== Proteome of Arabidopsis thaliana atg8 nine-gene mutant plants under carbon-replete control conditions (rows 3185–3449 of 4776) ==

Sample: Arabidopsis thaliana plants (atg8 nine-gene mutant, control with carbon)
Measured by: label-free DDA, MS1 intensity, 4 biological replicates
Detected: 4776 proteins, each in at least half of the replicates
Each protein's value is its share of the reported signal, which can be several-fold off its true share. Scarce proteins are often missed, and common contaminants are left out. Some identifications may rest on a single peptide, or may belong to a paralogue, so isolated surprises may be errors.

3185. AT3G23640.3 – heteroglycan glucosidase 1; 6.1 ppm
3186. DIR13 – Dirigent protein 13; 6.1 ppm
3187. At3g26410 – tRNA modification 11; 6.1 ppm
3188. DSK2B – Ubiquitin domain-containing protein DSK2b; 6.1 ppm
3189. AT3G07750.1 – ribosomal RNA processing 42; 6.1 ppm
3190. HDA19 – Histone deacetylase 19; 6.1 ppm
3191. AT2G46890 – Oxidoreductase; 6 ppm
3192. PRA1B1 – PRA1 family protein B1; 6 ppm
3193. TOM7-1 – Mitochondrial import receptor subunit TOM7-1; 6 ppm
3194. FPP4 – Filament-like plant protein 4; 6 ppm
3195. TKPR2 – Tetraketide alpha-pyrone reductase 2; 6 ppm, seen in 3 of 4
3196. At1g51730 – Ubiquitin-conjugating enzyme family protein; 6 ppm
3197. WDR12 – Ribosome biogenesis protein WDR12 homolog; 6 ppm
3198. DHNAT1 – 1,4-dihydroxy-2-naphthoyl-CoA thioesterase 1; 6 ppm
3199. RPL21M – Large ribosomal subunit protein bL21m; 6 ppm
3200. PAP17 – Purple acid phosphatase 17; 6 ppm
3201. RPP3A – Large ribosomal subunit protein P3z; 6 ppm
3202. At2g35820 – Uncharacterized protein At2g35820; 6 ppm
3203. PP2A2 – Serine/threonine-protein phosphatase PP2A-2 catalytic subunit; 5.9 ppm, seen in 3 of 4
3204. DHDPS1 – 4-hydroxy-tetrahydrodipicolinate synthase 1, chloroplastic; 5.9 ppm
3205. AT1G34220.1; 5.9 ppm
3206. At2g16930 – 50S ribosomal protein L27; 5.9 ppm
3207. At4g03200 – Uncharacterized protein At4g03200; 5.9 ppm
3208. At5g57170 – MIF/D-DT-like 1; 5.9 ppm
3209. ALAAT2 – Alanine aminotransferase 2, mitochondrial; 5.9 ppm
3210. At2g26210 – Uncharacterized protein At2g26210; 5.9 ppm
3211. At5g11330 – FAD-binding domain-containing protein; 5.9 ppm
3212. AT5G54370.1; 5.9 ppm
3213. At2g19870 – rRNA methyltransferase 1, mitochondrial; 5.9 ppm
3214. CPSF160 – Cleavage and polyadenylation specificity factor subunit 1; 5.9 ppm
3215. NUP58 – Nuclear pore complex protein NUP58; 5.9 ppm
3216. UGT75B1 – UDP-glycosyltransferase 75B1; 5.9 ppm
3217. BHLH125 – Transcription factor bHLH125; 5.8 ppm
3218. UKL3 – Uridine kinase-like protein 3; 5.8 ppm
3219. FMOGS-OX1 – Flavin-containing monooxygenase FMO GS-OX1; 5.8 ppm
3220. At5g57700 – Sialidase domain-containing protein; 5.8 ppm
3221. OEP80 – Outer envelope protein 80, chloroplastic; 5.8 ppm
3222. UGT89B1 – Flavonol 3-O-glucosyltransferase UGT89B1; 5.8 ppm
3223. CID6 – Polyadenylate-binding protein-interacting protein 6; 5.8 ppm
3224. IMP1B – Mitochondrial ATP-independent inner membrane protease subunit 2; 5.8 ppm
3225. VSR7 – Vacuolar-sorting receptor 7; 5.8 ppm
3226. MIND1 – Septum site-determining protein minD homolog, chloroplastic; 5.8 ppm
3227. UBC27 – Ubiquitin-conjugating enzyme E2 27; 5.8 ppm
3228. At1g47840 – Hexokinase-like 1 protein; 5.8 ppm
3229. At1g28000 – Pentatricopeptide repeat (PPR) superfamily protein; 5.7 ppm
3230. CuAOzeta – Amine oxidase [copper-containing] zeta, peroxisomal; 5.7 ppm
3231. ECI3 – Enoyl-CoA delta isomerase 3; 5.7 ppm
3232. HP30-2 – Chloroplastic import inner membrane translocase subunit HP30-2; 5.7 ppm
3233. At5g67220 – tRNA-dihydrouridine(16/17) synthase [NAD(P)(+)]; 5.7 ppm
3234. UBC13 – Ubiquitin-conjugating enzyme E2 13; 5.7 ppm
3235. At4g17210 – Putative WEB family protein At4g17210; 5.7 ppm
3236. GLDH – L-galactono-1,4-lactone dehydrogenase, mitochondrial; 5.7 ppm
3237. RGGA – RGG repeats nuclear RNA binding protein A; 5.7 ppm
3238. PSD – Exportin-T; 5.6 ppm
3239. AT5G53010.1; 5.6 ppm
3240. SBP3 – Selenium-binding protein 3; 5.6 ppm
3241. At2g27010 – cytochrome P450, family 705, subfamily A, polypeptide 9; 5.6 ppm
3242. SCPL11 – Serine carboxypeptidase-like 11; 5.6 ppm
3243. AT1G17210.1 – IAP-like protein 1, ARABIDOPSIS IAP-LIKE PROTEIN; 5.6 ppm
3244. At4g12790 – GPN-loop GTPase 3; 5.6 ppm
3245. AT4G10030.1 – Alpha/beta hydrolase domain 11; 5.6 ppm
3246. AT5G66920.1 – SKU5 similar 17; 5.6 ppm
3247. PUX7 – Plant UBX domain-containing protein 7; 5.6 ppm
3248. DRMH1 – Dormancy-associated protein homolog 1; 5.6 ppm
3249. At5g53620 – DUF7725 domain-containing protein; 5.6 ppm
3250. TPS11 – Probable alpha,alpha-trehalose-phosphate synthase [UDP-forming] 11; 5.5 ppm
3251. LRX4 – Leucine-rich repeat extensin-like protein 4; 5.5 ppm
3252. At3g54130 – Ataxin-3 homolog; 5.5 ppm
3253. TIM23-2 – Mitochondrial import inner membrane translocase subunit TIM23-2; 5.5 ppm
3254. LPCAT2 – Lysophospholipid acyltransferase 2; 5.5 ppm
3255. COI1 – Coronatine-insensitive protein 1; 5.5 ppm
3256. At1g76460 – AT1G76460 protein; 5.5 ppm
3257. AT4G10750.1; 5.5 ppm
3258. CPRD49 – GDSL esterase/lipase CPRD49; 5.5 ppm
3259. At1g31850 – Probable methyltransferase PMT20; 5.5 ppm
3260. MOCS3 – Adenylyltransferase and sulfurtransferase MOCS3; 5.5 ppm
3261. AT3G50590.1; 5.5 ppm
3262. KPHMT2 – 3-methyl-2-oxobutanoate hydroxymethyltransferase 2, mitochondrial; 5.5 ppm
3263. TRM112A – Multifunctional methyltransferase subunit TRM112 homolog A; 5.4 ppm
3264. LIP2 – Octanoyltransferase LIP2, mitochondrial; 5.4 ppm
3265. TMN1 – Transmembrane 9 superfamily member 1; 5.4 ppm
3266. LACS6 – Long chain acyl-CoA synthetase 6, peroxisomal; 5.4 ppm
3267. SDR2b – Short-chain dehydrogenase/reductase 2b; 5.4 ppm, seen in 3 of 4
3268. At5g43520 – Cysteine/Histidine-rich C1 domain family protein; 5.4 ppm
3269. SNX2A – Sorting nexin 2A; 5.4 ppm
3270. ATG3 – Autophagy-related protein 3; 5.4 ppm
3271. CESA1 – Cellulose synthase A catalytic subunit 1 [UDP-forming]; 5.4 ppm
3272. At5g49980 – Transport inhibitor response 1-like protein; 5.4 ppm
3273. GMD1 – GDP-mannose 4,6 dehydratase 1; 5.4 ppm
3274. SEC23E – Protein transport protein SEC23 E; 5.4 ppm
3275. At5g27820 – (thale cress) hypothetical protein; 5.4 ppm
3276. PP16-2 – 16 kDa phloem protein 2; 5.4 ppm
3277. ACA11 – Putative calcium-transporting ATPase 11, plasma membrane-type; 5.3 ppm
3278. At5g58410 – E3 ubiquitin-protein ligase listerin; 5.3 ppm
3279. LIP1 – Lipoyl synthase, mitochondrial; 5.3 ppm
3280. At4g39860 – DUF4057 domain-containing protein; 5.3 ppm
3281. At2g33600 – CCR(Cinnamoyl coA:NADP oxidoreductase)-like 2; 5.3 ppm
3282. SEC23D – Protein transport protein SEC23 D; 5.3 ppm
3283. CEQORH – Chloroplast envelope quinone oxidoreductase homolog; 5.3 ppm
3284. REIL1 – Cytoplasmic 60S subunit biogenesis factor REI1 homolog 1; 5.3 ppm
3285. TK1B – Thymidine kinase b; 5.3 ppm, seen in 3 of 4
3286. At1g47640 – BOS complex subunit TMEM147; 5.3 ppm, seen in 2 of 4
3287. PER15 – Peroxidase 15; 5.3 ppm
3288. At3g62790 – NADH dehydrogenase [ubiquinone] iron-sulfur protein 5-B; 5.2 ppm
3289. ARD2 – Acireductone dioxygenase 2; 5.2 ppm
3290. CAX1 – Vacuolar cation/proton exchanger 1; 5.2 ppm
3291. At3g25290 – Cytochrome b561 and DOMON domain-containing protein At3g25290; 5.2 ppm
3292. At3g01790 – At1g01640; 5.2 ppm
3293. TET8 – Tetraspanin-8; 5.2 ppm
3294. At2g19680 – Copia-like retroelement pol polyprotein; 5.2 ppm
3295. AT1G70200.1 – HIGH PHOTOSYNTHETIC EFFICIENCY 1; 5.2 ppm
3296. At3g57790 – Polygalacturonase Clade F 8; 5.2 ppm
3297. CYP71B2 – Cytochrome P450 71B2; 5.1 ppm
3298. AHA3 – ATPase 3, plasma membrane-type; 5.1 ppm
3299. At1g23180 – ARM repeat superfamily protein; 5.1 ppm
3300. At2g18990 – Thioredoxin domain-containing protein 9 homolog; 5.1 ppm
3301. ISA1 – Isoamylase 1, chloroplastic; 5.1 ppm
3302. NCL – Sodium/calcium exchanger NCL; 5.1 ppm
3303. AT5G38190.1; 5.1 ppm
3304. ACA4 – Calcium-transporting ATPase 4, plasma membrane-type; 5.1 ppm
3305. CFM3A – CRM-domain containing factor CFM3A, chloroplastic/mitochondrial; 5.1 ppm
3306. PER42 – Peroxidase 42; 5.1 ppm
3307. UGLYAH – (S)-ureidoglycine aminohydrolase; 5.1 ppm
3308. TIC56 – Protein TIC 56, chloroplastic; 5.1 ppm
3309. At1g30820 – CTP synthase 1; 5.1 ppm
3310. PPD1 – PsbP domain-containing protein 1, chloroplastic; 5.1 ppm
3311. B'ZETA – Serine/threonine protein phosphatase 2A 59 kDa regulatory subunit B' zeta isoform; 5 ppm
3312. ACT – Agmatine coumaroyltransferase; 5 ppm
3313. CATHB2 – Cathepsin B-like protease 2; 5 ppm
3314. At3g60510 – 3-hydroxyisobutyryl-CoA hydrolase-like protein 1, mitochondrial; 5 ppm
3315. KIN11 – SNF1-related protein kinase catalytic subunit alpha KIN11; 5 ppm
3316. ACER – Alkaline ceramidase; 5 ppm
3317. At4g28360 – Large ribosomal subunit protein uL22c; 5 ppm
3318. HIR2 – Hypersensitive-induced response protein 2; 5 ppm
3319. PEX6 – Peroxisomal ATPase PEX6; 5 ppm
3320. At2g01280 – maternal effect embryo arrest 65; 5 ppm
3321. NRPA1 – DNA-directed RNA polymerase I subunit 1; 5 ppm
3322. VPS60-1 – Vacuolar protein sorting-associated protein 60.1; 5 ppm
3323. At3g24255 – RNA-directed DNA polymerase (Reverse transcriptase)-related family protein; 5 ppm
3324. ARD4 – Acireductone dioxygenase 4; 5 ppm
3325. At4g32605 – AT4G32605 protein; 5 ppm
3326. At2g19790 – AP-4 complex subunit sigma; 5 ppm
3327. PAI1 – N-(5'-phosphoribosyl)anthranilate isomerase 1, chloroplastic; 5 ppm
3328. CITRX – Thioredoxin-like protein CITRX, chloroplastic; 5 ppm
3329. AT5G50530.1; 5 ppm
3330. At1g16870 – Small ribosomal subunit protein mS29; 5 ppm
3331. At2g32170 – Uncharacterized protein At2g32170; 4.9 ppm
3332. LACS1 – Long chain acyl-CoA synthetase 1; 4.9 ppm, seen in 3 of 4
3333. FLA18 – Fasciclin-like arabinogalactan protein 18; 4.9 ppm
3334. HDT2 – Histone deacetylase HDT2; 4.9 ppm
3335. TIP2-2 – Probable aquaporin TIP2-2; 4.9 ppm
3336. At3g30841 – Metalloenzyme domain-containing protein; 4.9 ppm
3337. At3g07300 – Translation initiation factor eIF2B subunit beta; 4.9 ppm
3338. OSM34 – Osmotin-like protein OSM34; 4.9 ppm
3339. AGD7 – ADP-ribosylation factor GTPase-activating protein AGD7; 4.9 ppm
3340. At4g24930 – Thylakoid lumenal 17.9 kDa protein, chloroplastic; 4.9 ppm
3341. RGTB1 – Geranylgeranyl transferase type-2 subunit beta 1; 4.9 ppm
3342. ACP2 – Acyl carrier protein 2, chloroplastic; 4.9 ppm
3343. UBC35 – Ubiquitin-conjugating enzyme E2 35; 4.8 ppm
3344. At3g15350 – AT3g15350/K7L4_15; 4.8 ppm
3345. At3g51330 – Eukaryotic aspartyl protease family protein; 4.8 ppm
3346. At1g48440 – Endoplasmic reticulum transmembrane protein; 4.8 ppm
3347. CTR1 – Serine/threonine-protein kinase CTR1; 4.8 ppm
3348. ATXR3 – Histone-lysine N-methyltransferase ATXR3; 4.8 ppm
3349. BOLA1 – Protein BOLA1, chloroplastic; 4.8 ppm
3350. RPL2-C – Large ribosomal subunit protein uL2my, C-terminal part; 4.8 ppm
3351. ELP2 – Elongator complex protein 2; 4.8 ppm
3352. PGM – Phosphoglycerate mutase-like protein; 4.8 ppm
3353. At5g66550 – Maf-like protein; 4.8 ppm
3354. At1g30760 – Monolignol oxidoreductase AtBBE-like 13; 4.8 ppm
3355. At5g38890 – At5g38890; 4.8 ppm
3356. At5g06220 – Uncharacterized protein At5g06220; 4.8 ppm, seen in 3 of 4
3357. RPT5B – 26S proteasome regulatory subunit 6A homolog B; 4.8 ppm
3358. At2g15860 – DUF7798 domain-containing protein; 4.8 ppm
3359. SAT5 – Serine acetyltransferase 5; 4.7 ppm
3360. AT4G30720.1 – PIGMENT DEFECTIVE 327; 4.7 ppm
3361. RAR1 – Cysteine and histidine-rich domain-containing protein RAR1; 4.7 ppm
3362. At2g37230 – Large ribosomal subunit protein mL102 (rPPR5); 4.7 ppm
3363. TPC1 – Two pore calcium channel protein 1; 4.7 ppm
3364. At2g23370 – Cyclin delta-3; 4.7 ppm
3365. ARL2 – ADP-ribosylation factor-like protein 2; 4.7 ppm, seen in 2 of 4
3366. DWF5 – 7-dehydrocholesterol reductase; 4.7 ppm
3367. At3g07670 – Rubisco methyltransferase family protein; 4.7 ppm
3368. HCF173 – Protein HIGH CHLOROPHYLL FLUORESCENCE PHENOTYPE 173, chloroplastic; 4.7 ppm
3369. At1g60080 – Ribosomal RNA-processing protein 43; 4.7 ppm
3370. AHP3 – Histidine-containing phosphotransfer protein 3; 4.7 ppm
3371. At5g64270 – Nuclear protein-like; 4.6 ppm
3372. At5g27560 – DUF1995 domain protein, putative (DUF1995); 4.6 ppm
3373. AT4G02850.1 – D-amino acid racemase1; 4.6 ppm
3374. BHP – Serine/threonine-protein kinase 12; 4.6 ppm
3375. At4g26860 – Pyridoxal phosphate homeostasis protein; 4.6 ppm
3376. AT4G22720.1; 4.6 ppm
3377. rpoC1 – DNA-directed RNA polymerase subunit beta'; 4.6 ppm
3378. At1g24360 – 3-oxoacyl-[acyl-carrier-protein] reductase, chloroplastic; 4.6 ppm
3379. KTI12 – Protein KTI12 homolog; 4.6 ppm
3380. CSN6B – COP9 signalosome complex subunit 6b; 4.6 ppm
3381. At2g28430 – At2g28430/T1B3.5; 4.6 ppm
3382. At2g44790 – Uclacyanin-2; 4.6 ppm
3383. At5g23110 – Uncharacterized protein At5g23110; 4.6 ppm
3384. RBX1A – RING-box protein 1a; 4.6 ppm
3385. At5g24460 – Uncharacterized protein; 4.6 ppm
3386. RPS2D – Small ribosomal subunit protein uS5w; 4.5 ppm
3387. PDS5A – Sister chromatid cohesion protein PDS5 homolog A; 4.5 ppm
3388. At4g28410 – Root System Architecture 1; 4.5 ppm
3389. FLA16 – Fasciclin-like arabinogalactan protein 16; 4.5 ppm
3390. At1g68730 – DNL-type domain-containing protein; 4.5 ppm
3391. LIS – U4/U6 small nuclear ribonucleoprotein PRP4-like protein; 4.5 ppm
3392. At5g12320 – (thale cress) hypothetical protein; 4.5 ppm
3393. CML42 – Calcium-binding protein CML42; 4.5 ppm
3394. STT3B – Dolichyl-diphosphooligosaccharide--protein glycosyltransferase subunit STT3B; 4.5 ppm
3395. GLL23 – Inactive GDSL esterase/lipase-like protein 23; 4.5 ppm
3396. At3g07690 – Glycerol-3-phosphate dehydrogenase [NAD(+)] At3g07690, cytosolic; 4.5 ppm
3397. BIA1 – BAHD acyltransferase BIA1; 4.5 ppm
3398. AT5G42150.1; 4.5 ppm
3399. PER39 – Peroxidase 39; 4.4 ppm
3400. At5g11900 – Translation machinery-associated protein 22; 4.4 ppm
3401. CXE2 – Probable carboxylesterase 2; 4.4 ppm
3402. CYP51G1 – Sterol 14-demethylase; 4.4 ppm
3403. At5g19050 – Uncharacterized protein; 4.4 ppm
3404. AAO3 – Abscisic-aldehyde oxidase; 4.4 ppm
3405. FTSH10 – ATP-dependent zinc metalloprotease FTSH 10, mitochondrial; 4.4 ppm
3406. AT3G15690.2 – biotin/lipoyl attachment domain containing 3, BCCP-Like Protein 2; 4.4 ppm
3407. At3g21300 – tRNA methyltransferase 2a; 4.4 ppm
3408. At1g42440 – At1g42440/F7F22_7; 4.4 ppm
3409. PECT1 – Ethanolamine-phosphate cytidylyltransferase; 4.4 ppm
3410. At1g22800 – Putative methyltransferase At1g22800, mitochondrial; 4.4 ppm
3411. UGT73B5 – UDP-glycosyltransferase 73B5; 4.3 ppm
3412. GER1 – GDP-L-fucose synthase 1; 4.3 ppm
3413. CSP4 – Cold shock domain-containing protein 4; 4.3 ppm
3414. TIM17-2 – Mitochondrial import inner membrane translocase subunit TIM17-2; 4.3 ppm
3415. CYP79F2 – Hexahomomethionine N-hydroxylase; 4.3 ppm
3416. PHB6 – Prohibitin-6, mitochondrial; 4.3 ppm
3417. ABCI21 – ABC transporter I family member 21; 4.3 ppm
3418. At2g39960 – Signal peptidase complex subunit 2; 4.3 ppm
3419. UBP4 – Ubiquitin carboxyl-terminal hydrolase 4; 4.3 ppm
3420. RH47 – DEAD-box ATP-dependent RNA helicase 47, mitochondrial; 4.3 ppm
3421. GGH1 – Gamma-glutamyl hydrolase 1; 4.3 ppm
3422. RBP47B – Polyadenylate-binding protein RBP47B; 4.2 ppm
3423. At4g39880 – Large ribosomal subunit protein uL23m; 4.2 ppm
3424. At5g35970 – AT5G35970 protein; 4.2 ppm
3425. At1g33680 – KH domain-containing protein; 4.2 ppm
3426. GALT3 – Hydroxyproline O-galactosyltransferase GALT3; 4.2 ppm
3427. AT3G49800.1; 4.2 ppm
3428. SCAMP4 – Secretory carrier-associated membrane protein 4; 4.2 ppm
3429. TIM44-2 – Mitochondrial import inner membrane translocase subunit TIM44-2; 4.2 ppm
3430. RPSaB – Small ribosomal subunit protein uS2y; 4.2 ppm
3431. At4g33945 – Armadillo repeat-containing protein 6; 4.2 ppm, seen in 3 of 4
3432. CB5LP – Cytochrome B5-like protein; 4.2 ppm
3433. MRF1 – MA3 DOMAIN-CONTAINING TRANSLATION REGULATORY FACTOR 1; 4.2 ppm
3434. AT1G56200.1 – glucose sensitive mutant 3, embryo defective 1303; 4.2 ppm
3435. At4g04320 – Malonyl-CoA decarboxylase family protein; 4.2 ppm
3436. BGAL9 – Beta-galactosidase 9; 4.2 ppm
3437. SPP3A – Probable sucrose-phosphatase 3a; 4.2 ppm
3438. SYP71 – Syntaxin-71; 4.2 ppm
3439. HMGB4 – High mobility group B protein 4; 4.2 ppm
3440. At3g01850 – Ribulose-phosphate 3-epimerase; 4.2 ppm
3441. FLD – Protein FLOWERING LOCUS D; 4.2 ppm
3442. ELP1 – Elongator complex protein 1; 4.2 ppm
3443. RH53 – DEAD-box ATP-dependent RNA helicase 53, mitochondrial; 4.2 ppm
3444. At1g06620 – 1-aminocyclopropane-1-carboxylate oxidase homolog 1; 4.2 ppm
3445. DCP5 – Protein decapping 5; 4.1 ppm
3446. At4g15790 – Uncharacterized protein; 4.1 ppm
3447. AGM2 – Arabinogalactan O-methyltransferase 2; 4.1 ppm
3448. At3g13060 – evolutionarily conserved C-terminal region 5; 4.1 ppm
3449. NOP5-2 – Probable nucleolar protein 5-2; 4.1 ppm